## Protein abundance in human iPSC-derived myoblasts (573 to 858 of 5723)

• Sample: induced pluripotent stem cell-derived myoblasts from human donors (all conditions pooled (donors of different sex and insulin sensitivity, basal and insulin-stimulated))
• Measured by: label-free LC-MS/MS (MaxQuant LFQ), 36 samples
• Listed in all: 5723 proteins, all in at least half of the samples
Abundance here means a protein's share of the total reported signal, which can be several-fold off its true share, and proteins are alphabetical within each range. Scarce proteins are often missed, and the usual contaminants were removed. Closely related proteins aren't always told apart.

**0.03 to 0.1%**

| Gene | Accession | Description |
| --- | --- | --- |
| ARPC4 | P59998 | Actin-related protein 2/3 complex subunit 4 |
| ATAD3A | Q9NVI7 | ATPase family AAA domain-containing protein 3A |
| EPB41L2 | O43491 | Band 4.1-like protein 2 |
| GLRX3 | O76003 | Glutaredoxin-3 |
| HARS1 | P12081 | Histidine--tRNA ligase, cytoplasmic |
| HNRNPDL | O14979 | Heterogeneous nuclear ribonucleoprotein D-like |
| HNRNPUL2 | Q1KMD3 | Heterogeneous nuclear ribonucleoprotein U-like protein 2 |
| NNMT | P40261 | Nicotinamide N-methyltransferase |
| OTUB1 | Q96FW1 | Ubiquitin thioesterase OTUB1 |
| PPA2 | Q9H2U2 | Inorganic pyrophosphatase 2, mitochondrial |
| RAB1A | P62820 | Ras-related protein Rab-1A |
| RPL18 | Q07020 | Large ribosomal subunit protein eL18 |
| RPL24 | P83731 | Large ribosomal subunit protein eL24 |
| RPL9 | P32969 | Large ribosomal subunit protein uL6 |
| SF3A1 | Q15459 | Splicing factor 3A subunit 1 |
| UBE2I | P63279 | SUMO-conjugating enzyme UBC9 |
| UGDH | O60701 | UDP-glucose 6-dehydrogenase |

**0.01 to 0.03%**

| Gene name | Accession | Description |
| --- | --- | --- |
| ABCF1 | Q8NE71 | ATP-binding cassette sub-family F member 1 |
| ABRACL | Q9P1F3 | Costars family protein ABRACL |
| ACTR2 | P61160 | Actin-related protein 2 |
| ADAR | P55265 | Double-stranded RNA-specific adenosine deaminase |
| ADSL | P30566 | Adenylosuccinate lyase |
| AHSA1 | O95433 | Activator of 90 kDa heat shock protein ATPase homolog 1 |
| AIMP2 | Q13155 | Aminoacyl tRNA synthase complex-interacting multifunctional protein 2 |
| AK1 | P00568 | Adenylate kinase isoenzyme 1 |
| AK2 | P54819 | Adenylate kinase 2, mitochondrial |
| AKR1A1 | P14550 | Aldo-keto reductase family 1 member A1 |
| ANP32B | Q92688 | Acidic leucine-rich nuclear phosphoprotein 32 family member B |
| ANXA11 | P50995 | Annexin A11 |
| ANXA7 | P20073 | Annexin A7 |
| AP2A1 | O95782 | AP-2 complex subunit alpha-1 |
| APMAP | Q9HDC9 | Adipocyte plasma membrane-associated protein |
| ARHGAP1 | Q07960 | Rho GTPase-activating protein 1 |
| ARHGDIB | P52566 | Rho GDP-dissociation inhibitor 2 |
| ARPC3 | O15145 | Actin-related protein 2/3 complex subunit 3 |
| ASNS | P08243 | Asparagine synthetase [glutamine-hydrolyzing] |
| ATP5F1C | P36542 | ATP synthase F(1) complex subunit gamma, mitochondrial |
| ATP6V1B2 | P21281 | V-type proton ATPase subunit B, brain isoform |
| BASP1 | P80723 | Brain acid soluble protein 1 |
| BCLAF1 | Q9NYF8 | Bcl-2-associated transcription factor 1 |
| BLMH | Q13867 | Bleomycin hydrolase |
| BLVRB | P30043 | Flavin reductase (NADPH) |
| BTF3 | P20290 | Transcription factor BTF3 |
| BTF3L4 | Q96K17 | Transcription factor BTF3 homolog 4 |
| BZW1 | Q7L1Q6 | eIF5-mimic protein 2 |
| BZW2 | Q9Y6E2 | eIF5-mimic protein 1 |
| C1QBP | Q07021 | Complement component 1 Q subcomponent-binding protein, mitochondrial |
| CARHSP1 | Q9Y2V2 | Calcium-regulated heat-stable protein 1 |
| CARS1 | P49589 | Cysteine--tRNA ligase, cytoplasmic |
| CAV1 | Q03135 | Caveolin-1 |
| CAVIN1 | Q6NZI2 | Caveolae-associated protein 1 |
| CBX3 | Q13185 | Chromobox protein homolog 3 |
| CBX5 | P45973 | Chromobox protein homolog 5 |
| CCAR2 | Q8N163 | Cell cycle and apoptosis regulator protein 2 |
| CD59 | P13987 | CD59 glycoprotein |
| CDC5L | Q99459 | Cell division cycle 5-like protein |
| CHORDC1 | Q9UHD1 | Cysteine and histidine-rich domain-containing protein 1 |
| CKAP5 | Q14008 | Cytoskeleton-associated protein 5 |
| CLTA | P09496 | Clathrin light chain A |
| CMPK1 | P30085 | UMP-CMP kinase |
| CNPY2 | Q9Y2B0 | Protein canopy homolog 2 |
| COL18A1 | P39060 | Collagen alpha-1(XVIII) chain |
| COL4A1/COL4A5 | P02462 | Collagen alpha-1(IV) chain |
| COPS2 | P61201 | COP9 signalosome complex subunit 2 |
| COX5A | P20674 | Cytochrome c oxidase subunit 5A, mitochondrial |
| CSDE1 | O75534 | Cold shock domain-containing protein E1 |
| CSNK2A1/CSNK2A3 | P68400 | Casein kinase II subunit alpha |
| CTNNB1 | P35222 | Catenin beta-1 |
| CTSC | P53634 | Dipeptidyl peptidase 1 |
| CYB5B | O43169 | Cytochrome b5 type B |
| CYFIP1 | Q7L576 | Cytoplasmic FMR1-interacting protein 1 |
| DCTN2 | Q13561 | Dynactin subunit 2 |
| DDT/DDTL | P30046 | D-dopachrome decarboxylase |
| DDX21 | Q9NR30 | Nucleolar RNA helicase 2 |
| DDX6 | P26196 | Probable ATP-dependent RNA helicase DDX6 |
| DLST | P36957 | Dihydrolipoyllysine-residue succinyltransferase component of 2-oxoglutarate dehydrogenase complex, mitochondrial |
| DNAJA2 | O60884 | DnaJ homolog subfamily A member 2 |
| DNM1L | O00429 | Dynamin-1-like protein |
| DNM2 | P50570 | Dynamin-2 |
| DPP3 | Q9NY33 | Dipeptidyl peptidase 3 |
| DTYMK | P23919 | Thymidylate kinase |
| DYNC1I2 | Q13409 | Cytoplasmic dynein 1 intermediate chain 2 |
| DYNC1LI1 | Q9Y6G9 | Cytoplasmic dynein 1 light intermediate chain 1 |
| DYNLL1/DYNLL2 | P63167 | Dynein light chain 1, cytoplasmic |
| ECH1 | Q13011 | Delta(3,5)-Delta(2,4)-dienoyl-CoA isomerase, mitochondrial |
| ECHS1 | P30084 | Enoyl-CoA hydratase, mitochondrial |
| ECPAS | Q5VYK3 | Proteasome adapter and scaffold protein ECM29 |
| EDF1 | O60869 | Endothelial differentiation-related factor 1 |
| EIF1 | P41567 | Eukaryotic translation initiation factor 1 |
| EIF2S1 | P05198 | Eukaryotic translation initiation factor 2 subunit 1 |
| EIF2S2 | P20042 | Eukaryotic translation initiation factor 2 subunit 2 |
| EIF3E | P60228 | Eukaryotic translation initiation factor 3 subunit E |
| EIF3J | O75822 | Eukaryotic translation initiation factor 3 subunit J |
| EIF3L | Q9Y262 | Eukaryotic translation initiation factor 3 subunit L |
| EIF3M | Q7L2H7 | Eukaryotic translation initiation factor 3 subunit M |
| EIF4A3 | P38919 | Eukaryotic initiation factor 4A-III |
| EIF4B | P23588 | Eukaryotic translation initiation factor 4B |
| EIF4E | P06730 | Eukaryotic translation initiation factor 4E |
| EIF4G2 | P78344 | Eukaryotic translation initiation factor 4 gamma 2 |
| EIF4H | Q15056 | Eukaryotic translation initiation factor 4H |
| EIF5 | P55010 | Eukaryotic translation initiation factor 5 |
| ELAVL1 | Q15717 | ELAV-like protein 1 |
| EML4 | Q9HC35 | Echinoderm microtubule-associated protein-like 4 |
| ERH | P84090 | Enhancer of rudimentary homolog |
| ESYT1 | Q9BSJ8 | Extended synaptotagmin-1 |
| FARSA | Q9Y285 | Phenylalanine--tRNA ligase alpha subunit |
| FARSB | Q9NSD9 | Phenylalanine--tRNA ligase beta subunit |
| FDFT1 | P37268 | Squalene synthase |
| FHL1 | Q13642 | Four and a half LIM domains protein 1 |
| FKBP10 | Q96AY3 | Peptidyl-prolyl cis-trans isomerase FKBP10 |
| FKBP5 | Q13451 | Peptidyl-prolyl cis-trans isomerase FKBP5 |
| FMC1/LUC7L2 | Q96HJ9 | Protein FMC1 homolog |
| FUBP3 | Q96I24 | Far upstream element-binding protein 3 |
| FXR1 | P51114 | RNA-binding protein FXR1 |
| GATD3 | P0DPI2 | Glutamine amidotransferase-like class 1 domain-containing protein 3, mitochondrial |
| GGH | Q92820 | Gamma-glutamyl hydrolase |
| GLG1 | Q92896 | Golgi apparatus protein 1 |
| GLOD4 | Q9HC38 | Glyoxalase domain-containing protein 4 |
| GMPS | P49915 | GMP synthase [glutamine-hydrolyzing] |
| GNPDA1 | P46926 | Glucosamine-6-phosphate deaminase 1 |
| H1-5 | P16401 | Histone H1.5 |
| HADH | Q16836 | Hydroxyacyl-coenzyme A dehydrogenase, mitochondrial |
| HADHB | P55084 | Trifunctional enzyme subunit beta, mitochondrial |
| HDAC2 | Q92769 | Histone deacetylase 2 |
| HDGFL2 | Q7Z4V5 | Hepatoma-derived growth factor-related protein 2 |
| HEXB | P07686 | Beta-hexosaminidase subunit beta |
| HP1BP3 | Q5SSJ5 | Heterochromatin protein 1-binding protein 3 |
| HSD17B4 | P51659 | Peroxisomal multifunctional enzyme type 2 |
| IARS2 | Q9NSE4 | Isoleucine--tRNA ligase, mitochondrial |
| ICAM1 | P05362 | Intercellular adhesion molecule 1 |
| IDI1 | Q13907 | Isopentenyl-diphosphate Delta-isomerase 1 |
| IFITM3/IFITM1 | Q01628 | Interferon-induced transmembrane protein 3 |
| IGF2BP2 | Q9Y6M1 | Insulin-like growth factor 2 mRNA-binding protein 2 |
| ILK | Q13418 | Scaffold protein ILK |
| IPO9 | Q96P70 | Importin-9 |
| ITGAV | P06756 | Integrin alpha-V |
| JUP | P14923 | Junction plakoglobin |
| KLC1 | Q07866 | Kinesin light chain 1 |
| KPNA4 | O00629 | Importin subunit alpha-3 |
| LAMB1 | P07942 | Laminin subunit beta-1 |
| LAMC1 | P11047 | Laminin subunit gamma-1 |
| LAMP1 | P11279 | Lysosome-associated membrane glycoprotein 1 |
| LIMA1 | Q9UHB6 | LIM domain and actin-binding protein 1 |
| LONP1 | P36776 | Lon protease homolog, mitochondrial |
| LRP1 | Q07954 | Prolow-density lipoprotein receptor-related protein 1 |
| LRRC47 | Q8N1G4 | Leucine-rich repeat-containing protein 47 |
| LTA4H | P09960 | Leukotriene A-4 hydrolase |
| LYPLA2 | O95372 | Acyl-protein thioesterase 2 |
| MANF | P55145 | Mesencephalic astrocyte-derived neurotrophic factor |
| MAP1A | P78559 | Microtubule-associated protein 1A |
| MAPK1 | P28482 | Mitogen-activated protein kinase 1 |
| MCM2 | P49736 | DNA replication licensing factor MCM2 |
| MCM4 | P33991 | DNA replication licensing factor MCM4 |
| MCM5 | P33992 | DNA replication licensing factor MCM5 |
| MCM6 | Q14566 | DNA replication licensing factor MCM6 |
| MCM7 | P33993 | DNA replication licensing factor MCM7 |
| METAP1 | P53582 | Methionine aminopeptidase 1 |
| MTCH2 | Q9Y6C9 | Mitochondrial carrier homolog 2 |
| MVP | Q14764 | Major vault protein |
| MYBBP1A | Q9BQG0 | Myb-binding protein 1A |
| MYL9 | P24844 | Myosin regulatory light polypeptide 9 |
| MYO1C | O00159 | Unconventional myosin-Ic |
| NAA15 | Q9BXJ9 | N-alpha-acetyltransferase 15, NatA auxiliary subunit |
| NARS1 | O43776 | Asparagine--tRNA ligase, cytoplasmic |
| NEMF | O60524 | Ribosome quality control complex subunit NEMF |
| NIPSNAP1 | Q9BPW8 | Protein NipSnap homolog 1 |
| NOP56 | O00567 | Nucleolar protein 56 |
| NOP58 | Q9Y2X3 | Nucleolar protein 58 |
| NSFL1C | Q9UNZ2 | NSFL1 cofactor p47 |
| NUCB1 | Q02818 | Nucleobindin-1 |
| NUDT5 | Q9UKK9 | ADP-sugar pyrophosphatase |
| NUP93 | Q8N1F7 | Nuclear pore complex protein Nup93 |
| P3H1 | Q32P28 | Prolyl 3-hydroxylase 1 |
| PABPC4 | Q13310 | Polyadenylate-binding protein 4 |
| PACSIN2 | Q9UNF0 | Protein kinase C and casein kinase substrate in neurons protein 2 |
| PAFAH1B1 | P43034 | Platelet-activating factor acetylhydrolase IB subunit beta |
| PAFAH1B2 | P68402 | Platelet-activating factor acetylhydrolase IB subunit alpha2 |
| PAK2 | Q13177 | Serine/threonine-protein kinase PAK 2 |
| PALM2AKAP2 | Q9Y2D5 | PALM2-AKAP2 fusion protein |
| PAPSS1 | O43252 | Bifunctional 3'-phosphoadenosine 5'-phosphosulfate synthase 1 |
| PCMT1 | P22061 | Protein-L-isoaspartate(D-aspartate) O-methyltransferase |
| PDCD11 | Q14690 | Protein RRP5 homolog |
| PDCD5 | O14737 | Programmed cell death protein 5 |
| PDHA1 | P08559 | Pyruvate dehydrogenase E1 component subunit alpha, somatic form, mitochondrial |
| PEA15 | Q15121 | Astrocytic phosphoprotein PEA-15 |
| PFKL | P17858 | ATP-dependent 6-phosphofructokinase, liver type |
| PGM1 | P36871 | Phosphoglucomutase-1 |
| PGM3 | O95394 | Phosphoacetylglucosamine mutase |
| PHPT1 | Q9NRX4 | 14 kDa phosphohistidine phosphatase |
| PLOD3 | O60568 | Multifunctional procollagen lysine hydroxylase and glycosyltransferase LH3 |
| PMPCA | Q10713 | Mitochondrial-processing peptidase subunit alpha |
| PNP | P00491 | Purine nucleoside phosphorylase |
| PPP1R12A | O14974 | Protein phosphatase 1 regulatory subunit 12A |
| PPP2CB | P62714 | Serine/threonine-protein phosphatase 2A catalytic subunit beta isoform |
| PREP | P48147 | Prolyl endopeptidase |
| PRMT1 | Q99873 | Protein arginine N-methyltransferase 1 |
| PRPF19 | Q9UMS4 | Pre-mRNA-processing factor 19 |
| PSIP1 | O75475 | PC4 and SFRS1-interacting protein |
| PSMA2 | P25787 | Proteasome subunit alpha type-2 |
| PSMB2 | P49721 | Proteasome subunit beta type-2 |
| PSMB7 | Q99436 | Proteasome subunit beta type-7 |
| PSMD10 | O75832 | 26S proteasome non-ATPase regulatory subunit 10 |
| PSMD12 | O00232 | 26S proteasome non-ATPase regulatory subunit 12 |
| PSMD4 | Q5VWC4 | 26S proteasome non-ATPase regulatory subunit 4 |
| PSMD5 | Q16401 | 26S proteasome non-ATPase regulatory subunit 5 |
| PSMD8 | P48556 | 26S proteasome non-ATPase regulatory subunit 8 |
| PSME2 | Q9UL46 | Proteasome activator complex subunit 2 |
| PTMA | P06454 | Prothymosin alpha |
| PXN | P49023 | Paxillin |
| PYGL | P06737 | Glycogen phosphorylase, liver form |
| QPRT | Q15274 | Nicotinate-nucleotide pyrophosphorylase [carboxylating] |
| RAB10 | P61026 | Ras-related protein Rab-10 |
| RAB7A | P51149 | Ras-related protein Rab-7a |
| RAC1 | P63000 | Ras-related C3 botulinum toxin substrate 1 |
| RANGAP1 | P46060 | Ran GTPase-activating protein 1 |
| RAP1B/RAP1BL | P61224 | Ras-related protein Rap-1b |
| RAP1GDS1 | P52306 | Rap1 GTPase-GDP dissociation stimulator 1 |
| RBM25 | P49756 | RNA-binding protein 25 |
| RBP1 | P09455 | Retinol-binding protein 1 |
| RCC2 | Q9P258 | Protein RCC2 |
| RPL13A | P40429 | Large ribosomal subunit protein uL13 |
| RPL23 | P62829 | Large ribosomal subunit protein uL14 |
| RPL28 | P46779 | Large ribosomal subunit protein eL28 |
| RPL30 | P62888 | Large ribosomal subunit protein eL30 |
| RPLP1 | P05386 | Large ribosomal subunit protein P1 |
| RSL1D1 | O76021 | Ribosomal L1 domain-containing protein 1 |
| S100A10 | P60903 | Protein S100-A10 |
| S100A13 | Q99584 | Protein S100-A13 |
| SAE1 | Q9UBE0 | SUMO-activating enzyme subunit 1 |
| SAFB | Q15424 | Scaffold attachment factor B1 |
| SAR1A | Q9NR31 | Small COPII coat GTPase SAR1A |
| SCP2 | P22307 | Sterol carrier protein 2 |
| SEC13 | P55735 | Protein SEC13 homolog |
| SEC23A | Q15436 | Protein transport protein Sec23A |
| SERPINB6 | P35237 | Serpin B6 |
| SFN | P31947 | 14-3-3 protein sigma |
| SKP1 | P63208 | S-phase kinase-associated protein 1 |
| SLC25A3 | Q00325 | Solute carrier family 25 member 3 |
| SLIRP | Q9GZT3 | SRA stem-loop-interacting RNA-binding protein, mitochondrial |
| SMARCC1 | Q92922 | SWI/SNF complex subunit SMARCC1 |
| SMC3 | Q9UQE7 | Structural maintenance of chromosomes protein 3 |
| SMS | P52788 | Spermine synthase |
| SNRNP70 | P08621 | U1 small nuclear ribonucleoprotein 70 kDa |
| SNRPA | P09012 | U1 small nuclear ribonucleoprotein A |
| SNRPD2 | P62316 | Small nuclear ribonucleoprotein Sm D2 |
| SNU13 | P55769 | NHP2-like protein 1 |
| SNX2 | O60749 | Sorting nexin-2 |
| SPARC | P09486 | SPARC |
| SRI | P30626 | Sorcin |
| SRP14 | P37108 | Signal recognition particle 14 kDa protein |
| SRRM2 | Q9UQ35 | Serine/arginine repetitive matrix protein 2 |
| SRRT | Q9BXP5 | Serrate RNA effector molecule homolog |
| SRSF6 | Q13247 | Serine/arginine-rich splicing factor 6 |
| SRSF7 | Q16629 | Serine/arginine-rich splicing factor 7 |
| SSRP1 | Q08945 | FACT complex subunit SSRP1 |
| SUPT16H | Q9Y5B9 | FACT complex subunit SPT16 |
| SVIL | O95425 | Supervillin |
| SWAP70 | Q9UH65 | Switch-associated protein 70 |
| TAF15 | Q92804 | TATA-binding protein-associated factor 2N |
| TCERG1 | O14776 | Transcription elongation regulator 1 |
| TECR | Q9NZ01 | Very-long-chain enoyl-CoA reductase |
| TFRC | P02786 | Transferrin receptor protein 1 |
| TJP1 | Q07157 | Tight junction protein 1 |
| TMED10 | P49755 | Transmembrane emp24 domain-containing protein 10 |
| TMOD3 | Q9NYL9 | Tropomodulin-3 |
| TNNT2 | P45379 | Troponin T, cardiac muscle |
| TPD52L2 | O43399 | Tumor protein D54 |
| TPP2 | P29144 | Tripeptidyl-peptidase 2 |
| TTN | Q8WZ42 | Titin |
| TWF2 | Q6IBS0 | Twinfilin-2 |
| TXNDC12 | O95881 | Thioredoxin domain-containing protein 12 |
| U2AF1 | Q01081 | Splicing factor U2AF 35 kDa subunit |
| UBA2 | Q9UBT2 | SUMO-activating enzyme subunit 2 |
| UBA6 | A0AVT1 | Ubiquitin-like modifier-activating enzyme 6 |
| UBE2D3/UBE2D2 | P61077 | Ubiquitin-conjugating enzyme E2 D3 |
| UBE2V1 | Q13404 | Ubiquitin-conjugating enzyme E2 variant 1 |
| UGGT1 | Q9NYU2 | UDP-glucose:glycoprotein glucosyltransferase 1 |
| UGP2 | Q16851 | UTP--glucose-1-phosphate uridylyltransferase |
| UPF1 | Q92900 | Regulator of nonsense transcripts 1 |
| USO1 | O60763 | General vesicular transport factor p115 |
| USP9X | Q93008 | Ubiquitin carboxyl-terminal hydrolase 9X |
| UTRN | P46939 | Utrophin |
| VPS11 | Q9H270 | Vacuolar protein sorting-associated protein 11 homolog |
| VPS29 | Q9UBQ0 | Vacuolar protein sorting-associated protein 29 |
| VPS4B | O75351 | Vacuolar protein sorting-associated protein 4B |
| XPNPEP1 | Q9NQW7 | Xaa-Pro aminopeptidase 1 |